## Anionic phospholipids and sulfatides in the cerebrum of microglia-deficient FIRE mice

FIRE mice carry a deletion of the fms-intronic regulatory element in the Csf1r gene. This enhancer is needed for microglial development, so the mice grow up without microglia in the brain. Right hemi-cerebra from male and female animals fed a standard open diet were freeze-dried, powdered and profiled by direct-infusion shotgun lipidomics in negative ion mode. That mode covers phosphatidylserine, phosphatidylinositol, cardiolipin, phosphatidylglycerol, phosphatidic acid, bis(monoacylglycero)phosphate and sulfatides.

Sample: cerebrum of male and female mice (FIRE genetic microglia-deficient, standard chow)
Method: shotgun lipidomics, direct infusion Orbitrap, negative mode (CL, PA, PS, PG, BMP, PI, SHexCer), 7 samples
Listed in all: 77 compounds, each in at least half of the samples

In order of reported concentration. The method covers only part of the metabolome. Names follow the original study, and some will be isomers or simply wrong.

PS 18:0_22:6
PI 16:0_18:1
PI 18:0_20:4
PS 18:0_18:1
SHexCer 18:1;O2/24:1
PS 18:0_18:2
PI 16:0_20:4
PS 18:0_20:4
PS 20:0_20:4 or PS 18:0_22:4
PI 18:1_20:4
CL 20:4_20:4_18:1_18:1
PG 16:0_18:1
PS 18:1_22:6
CL 20:4_18:2_18:1_18:1 or CL 22:6_18:1_18:1_16:0
PS 16:0_18:1
CL 20:4_20:4_18:2_18:1
CL 20:4_18:1_18:1_18:1
CL 22:6_20:4_18:1_18:1
CL 22:6_18:1_18:1_18:1 or CL 20:4_20:3_18:1_18:1
SHexCer 18:1;O2/24:0
CL 20:4_18:2_18:1_16:0
CL 22:6_20:4_18:2_18:1
SHexCer 18:1;O2/25:0 or SHexCer 18:1;O2/24:1;O
PS 22:6_22:6
SHexCer 18:1;O2/22:0;O
PS 18:0_20:1
PS 22:6_22:4
CL 22:6_20:4_20:4_18:1
CL 18:2_18:1_18:1_18:1
CL 18:1_18:1_18:1_18:1
PG 18:0_18:1
CL 22:6_22:6_22:6_18:1 or CL 22:6_22:6_20:4_20:3
PI 18:0_22:6
PI 18:2_20:4 or PI 16:0_22:6
CL 18:2_18:2_18:2_20:4
CL 20:4_20:4_16:1_16:0 or CL 20:4_18:2_18:2_16:1
SHexCer 18:1;O2/24:0;O
CL 22:6_22:6_18:1_18:1 or CL 22:6_20:4_20:3_18:1
SHexCer 18:1;O2/22:0
CL 18:2_18:2_16:1_22:6
BMP 22:6_22:6
CL 22:6_22:6_20:4_18:1
PS 18:2_20:4
PI 16:0_18:2
SHexCer 18:1;O2/24:2
CL 20:4_18:1_18:1_16:0
CL 18:2_18:1_18:1_16:1
PG 18:1_18:1
SHexCer 18:1;O2/18:0
PS 18:1_20:4
PI 18:0_18:1
SHexCer 18:1;O2/22:1
CL 20:4_18:2_18:1_16:1
CL 22:6_20:4_20:4_18:3
CL 18:1_18:1_18:1_16:1
PG 18:2_18:2
CL 22:6_20:4_20:4_16:1 or CL 22:6_22:6_18:2_16:1
PI 16:0_16:0
CL 22:6_18:3_18:2_18:2
PG 18:0_18:0
PG 16:0_16:0
SHexCer 18:1;O2/23:0
CL 20:4_18:1_16:1_16:1
SHexCer 18:1;O2/22:1;O
CL 22:6_20:4_18:1_18:0 or CL 22:6_20:3_18:1_18:1
BMP 20:4_22:6
CL 20:4_18:1_16:1_16:0
MLCL 18:2_18:1_22:6
BMP 18:1_20:4
PA 18:0_20:1
BMP 18:1_22:6
PA 18:0_20:2
MLCL 18:1_18:1_18:1
MLCL 18:2_18:2_20:3 or MLCL 18:2_18:1_20:4
MLCL 18:1_18:1_22:6
PA 16:0_16:1
BMP 20:4_20:4

Docosahexaenoyl phosphatidylserine (PS 18:0_22:6) clearly leads, followed by phosphatidylinositols such as PI 16:0_18:1 and the arachidonoyl species PI 18:0_20:4, a pattern typical of neural membranes. Sulfatides, mainly very-long-chain species such as 24:1, reflect myelin, and the many cardiolipin species come from mitochondria. The lysosomal lipid bis(monoacylglycero)phosphate is present at low levels.